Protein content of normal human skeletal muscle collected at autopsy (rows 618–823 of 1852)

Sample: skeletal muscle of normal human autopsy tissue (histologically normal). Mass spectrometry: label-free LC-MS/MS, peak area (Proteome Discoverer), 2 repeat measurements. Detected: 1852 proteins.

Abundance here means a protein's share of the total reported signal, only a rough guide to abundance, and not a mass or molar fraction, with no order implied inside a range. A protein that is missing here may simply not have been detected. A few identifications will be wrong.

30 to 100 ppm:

| Gene | Name |
| --- | --- |
| A1BG | Alpha-1B-glycoprotein |
| ABHD10 | Palmitoyl-protein thioesterase ABHD10, mitochondrial |
| ABHD14B | Putative protein-lysine deacylase ABHD14B |
| ACSF2 | Medium-chain acyl-CoA ligase ACSF2, mitochondrial |
| ACSS1 | Acetyl-coenzyme A synthetase 2-like, mitochondrial |
| ACTR1A | Alpha-centractin |
| ACTR1B | Beta-centractin |
| AHNAK | Neuroblast differentiation-associated protein AHNAK |
| AIMP2 | Aminoacyl tRNA synthase complex-interacting multifunctional protein 2 |
| AKR1A1 | Aldo-keto reductase family 1 member A1 |
| AKR1C1 | Aldo-keto reductase family 1 member C1 |
| AKR1C2 | Aldo-keto reductase family 1 member C2 |
| ALDH1L1 | Cytosolic 10-formyltetrahydrofolate dehydrogenase |
| AMBP | Protein AMBP |
| ANXA1 | Annexin A1 |
| APOH | Beta-2-glycoprotein 1 |
| ASS1 | Argininosuccinate synthase |
| ATIC | Bifunctional purine biosynthesis protein ATIC |
| ATP4A | Potassium-transporting ATPase alpha chain 1 |
| ATP5ME | ATP synthase F(0) complex subunit e, mitochondrial |
| BCAT2 | Branched-chain-amino-acid aminotransferase, mitochondrial |
| BCL2L13 | Bcl-2-like protein 13 |
| BPGM | Bisphosphoglycerate mutase |
| BROX | BRO1 domain-containing protein BROX |
| CAB39 | Calcium-binding protein 39 |
| CAB39L | Calcium-binding protein 39-like |
| CACNA2D1 | Voltage-dependent calcium channel subunit alpha-2/delta-1 |
| CAMK2B | Calcium/calmodulin-dependent protein kinase type II subunit beta |
| CANX | Calnexin |
| CAP1 | Adenylyl cyclase-associated protein 1 |
| CAPN2 | Calpain-2 catalytic subunit |
| CAPN3 | Calpain-3 |
| CAPNS1 | Calpain small subunit 1 |
| CAPNS2 | Calpain small subunit 2 |
| CAT | Catalase |
| CAV1 | Caveolin-1 |
| CAV3 | Caveolin-3 |
| CAVIN4 | Caveolae-associated protein 4 |
| CBR1 | Carbonyl reductase [NADPH] 1 |
| CCT3 | T-complex protein 1 subunit gamma |
| CCT4 | T-complex protein 1 subunit delta |
| CCT7 | T-complex protein 1 subunit eta |
| CES2 | Cocaine esterase |
| CLTCL1 | Clathrin heavy chain 2 |
| CNBP | CCHC-type zinc finger nucleic acid binding protein |
| CNDP2 | Cytosolic non-specific dipeptidase |
| COPS4 | COP9 signalosome complex subunit 4 |
| COPS7A | COP9 signalosome complex subunit 7a |
| COQ6 | Ubiquinone biosynthesis monooxygenase COQ6, mitochondrial |
| CPT2 | Carnitine O-palmitoyltransferase 2, mitochondrial |
| CYB5R3 | NADH-cytochrome b5 reductase 3 |
| CYP26B1 | Cytochrome P450 26B1 |
| DDAH1 | N(G),N(G)-dimethylarginine dimethylaminohydrolase 1 |
| DDB1 | DNA damage-binding protein 1 |
| DIABLO | Diablo IAP-binding mitochondrial protein |
| DNPH1 | 5-hydroxymethyl-dUMP N-hydrolase |
| DPP3 | Dipeptidyl peptidase 3 |
| DYNC1H1 | Cytoplasmic dynein 1 heavy chain 1 |
| EIF3F | Eukaryotic translation initiation factor 3 subunit F |
| EIF3J | Eukaryotic translation initiation factor 3 subunit J |
| ERLIN1 | Erlin-1 |
| ETHE1 | Persulfide dioxygenase ETHE1, mitochondrial |
| EZR | Ezrin |
| F13A1 | Coagulation factor XIII A chain |
| FAHD2A | Oxaloacetate tautomerase FAHD2A, mitochondrial |
| FHOD1 | FH1/FH2 domain-containing protein 1 |
| GAK | Cyclin-G-associated kinase |
| GANAB | Neutral alpha-glucosidase AB |
| GCSH | Glycine cleavage system H protein, mitochondrial |
| GET3 | ATPase GET3 |
| GLRX | Glutaredoxin-1 |
| GNPDA1 | Glucosamine-6-phosphate deaminase 1 |
| H1-3 | Histone H1.3 |
| H1-4 | Histone H1.4 |
| HDHD2 | Haloacid dehalogenase-like hydrolase domain-containing protein 2 |
| HIBCH | 3-hydroxyisobutyryl-CoA hydrolase, mitochondrial |
| HKDC1 | Hexokinase HKDC1 |
| HMGCS2 | Hydroxymethylglutaryl-CoA synthase, mitochondrial |
| HNRNPA2B1 | Heterogeneous nuclear ribonucleoproteins A2/B1 |
| HNRNPAB | Heterogeneous nuclear ribonucleoprotein A/B |
| HNRNPH1 | Heterogeneous nuclear ribonucleoprotein H |
| HNRNPH2 | Heterogeneous nuclear ribonucleoprotein H2 |
| HSPG2 | Basement membrane-specific heparan sulfate proteoglycan core protein |
| HSPH1 | Heat shock protein 105 kDa |
| IGHA2 | Immunoglobulin heavy constant alpha 2 |
| IGHM | Immunoglobulin heavy constant mu |
| IGLC7 | Immunoglobulin lambda constant 7 |
| IMPA1 | Inositol monophosphatase 1 |
| IMPA2 | Inositol monophosphatase 2 |
| KPNA3 | Importin subunit alpha-4 |
| KPNB1 | Importin subunit beta-1 |
| L2HGDH | L-2-hydroxyglutarate dehydrogenase, mitochondrial |
| LSM2 | U6 snRNA-associated Sm-like protein LSm2 |
| MAPK10 | Mitogen-activated protein kinase 10 |
| MAPK12 | Mitogen-activated protein kinase 12 |
| MAPK14 | Mitogen-activated protein kinase 14 |
| MAPK8 | Mitogen-activated protein kinase 8 |
| MAPK9 | Mitogen-activated protein kinase 9 |
| MAPT | Microtubule-associated protein tau |
| ME1 | NADP-dependent malic enzyme |
| ME2 | NAD-dependent malic enzyme, mitochondrial |
| MGST3 | Glutathione S-transferase 3, mitochondrial |
| MPI | Mannose-6-phosphate isomerase |
| MPST | 3-mercaptopyruvate sulfurtransferase |
| MSN | Moesin |
| MTAP | S-methyl-5'-thioadenosine phosphorylase |
| MTCH2 | Mitochondrial carrier homolog 2 |
| MTPN | Myotrophin |
| MYLK | Myosin light chain kinase, smooth muscle |
| MYLK3 | Myosin light chain kinase 3 |
| MYOF | Myoferlin |
| MYOT | Myotilin |
| NAGK | N-acetyl-D-glucosamine kinase |
| NAP1L1 | Nucleosome assembly protein 1-like 1 |
| NAP1L4 | Nucleosome assembly protein 1-like 4 |
| NAPA | Alpha-soluble NSF attachment protein |
| NAXD | ATP-dependent (S)-NAD(P)H-hydrate dehydratase |
| NDUFA9 | NADH dehydrogenase [ubiquinone] 1 alpha subcomplex subunit 9, mitochondrial |
| NDUFC2 | NADH dehydrogenase [ubiquinone] 1 subunit C2 |
| NDUFS5 | NADH dehydrogenase [ubiquinone] iron-sulfur protein 5 |
| NEDD8 | Ubiquitin-like protein NEDD8 |
| NES | Nestin |
| NID1 | Nidogen-1 |
| NLRX1 | NLR family member X1 |
| NME2P1 | Putative nucleoside diphosphate kinase |
| NNMT | Nicotinamide N-methyltransferase |
| NPM1 | Nucleophosmin |
| NQO2 | Ribosyldihydronicotinamide dehydrogenase [quinone] |
| NT5C3A | Cytosolic 5'-nucleotidase 3A |
| OBSCN | Obscurin |
| OTUB1 | Ubiquitin thioesterase OTUB1 |
| PA2G4 | Proliferation-associated protein 2G4 |
| PABPC1 | Polyadenylate-binding protein 1 |
| PABPC4 | Polyadenylate-binding protein 4 |
| PADI1 | Protein-arginine deiminase type-1 |
| PBXIP1 | Pre-B-cell leukemia transcription factor-interacting protein 1 |
| PDCD5 | Programmed cell death protein 5 |
| PFKL | ATP-dependent 6-phosphofructokinase, liver type |
| PFKP | ATP-dependent 6-phosphofructokinase, platelet type |
| PLIN4 | Perilipin-4 |
| PPA2 | Inorganic pyrophosphatase 2, mitochondrial |
| PPP1R7 | Protein phosphatase 1 regulatory subunit 7 |
| PPP2R1B | Serine/threonine-protein phosphatase 2A 65 kDa regulatory subunit A beta isoform |
| PPP3CA | Protein phosphatase 3 catalytic subunit alpha |
| PPP3CB | Serine/threonine-protein phosphatase 2B catalytic subunit beta isoform |
| PPP3CC | Serine/threonine-protein phosphatase 2B catalytic subunit gamma isoform |
| PRKAR1A | cAMP-dependent protein kinase type I-alpha regulatory subunit |
| PRSS3 | Trypsin-3 |
| PSMA1 | Proteasome subunit alpha type-1 |
| PSMB4 | Proteasome subunit beta type-4 |
| PSMB5 | Proteasome subunit beta type-5 |
| PSMC6 | 26S proteasome regulatory subunit 10B |
| PSMD11 | 26S proteasome non-ATPase regulatory subunit 11 |
| PSMD2 | 26S proteasome non-ATPase regulatory subunit 2 |
| PSMD4 | 26S proteasome non-ATPase regulatory subunit 4 |
| PSME1 | Proteasome activator complex subunit 1 |
| PTGES2 | Prostaglandin E synthase 2 |
| RAB2A | Ras-related protein Rab-2A |
| RAB2B | Ras-related protein Rab-2B |
| RAC2 | Ras-related C3 botulinum toxin substrate 2 |
| RAD23A | UV excision repair protein RAD23 homolog A |
| RAN | GTP-binding nuclear protein Ran |
| REEP5 | Receptor expression-enhancing protein 5 |
| RHOA | Transforming protein RhoA |
| RHOC | Rho-related GTP-binding protein RhoC |
| RNPEP | Aminopeptidase B |
| RPL15 | Large ribosomal subunit protein eL15 |
| RPL22 | Large ribosomal subunit protein eL22 |
| RPL27 | Large ribosomal subunit protein eL27 |
| RPL29 | Large ribosomal subunit protein eL29 |
| RPL30 | Large ribosomal subunit protein eL30 |
| RPL31 | Large ribosomal subunit protein eL31 |
| RPL35 | Large ribosomal subunit protein uL29 |
| RPL38 | Large ribosomal subunit protein eL38 |
| RPL5 | Large ribosomal subunit protein uL18 |
| RPS12 | Small ribosomal subunit protein eS12 |
| RPS16 | Small ribosomal subunit protein uS9 |
| RPS18 | Small ribosomal subunit protein uS13 |
| RPS19 | Small ribosomal subunit protein eS19 |
| RPS27A | Ubiquitin-ribosomal protein eS31 fusion protein |
| RPS3 | Small ribosomal subunit protein uS3 |
| RPS4X | Small ribosomal subunit protein eS4, X isoform |
| RPS8 | Small ribosomal subunit protein eS8 |
| RTRAF | RNA transcription, translation and transport factor protein |
| S100A4 | Protein S100-A4 |
| SARS2 | Serine--tRNA ligase, mitochondrial |
| SERPINB1 | Leukocyte elastase inhibitor |
| SGCD | Delta-sarcoglycan |
| SKP1 | S-phase kinase-associated protein 1 |
| SLMAP | Sarcolemmal membrane-associated protein |
| SUCLG2 | Succinate--CoA ligase [GDP-forming] subunit beta, mitochondrial |
| TBCA | Tubulin-specific chaperone A |
| THBS4 | Thrombospondin-4 |
| TIMM8A | Mitochondrial import inner membrane translocase subunit Tim8 A |
| TLN1 | Talin-1 |
| TMEM205 | Transmembrane protein 205 |
| TMSB4X | Thymosin beta-4 |
| TPR | Nucleoprotein TPR |
| TXNDC17 | Thioredoxin domain-containing protein 17 |
| UBE2L3 | Ubiquitin-conjugating enzyme E2 L3 |
| UBN2 | Ubinuclein-2 |
| UNC45B | Protein unc-45 homolog B |
| USP14 | Ubiquitin carboxyl-terminal hydrolase 14 |
| USP5 | Ubiquitin carboxyl-terminal hydrolase 5 |
| VAPA | Vesicle-associated membrane protein-associated protein A |
| XPNPEP1 | Xaa-Pro aminopeptidase 1 |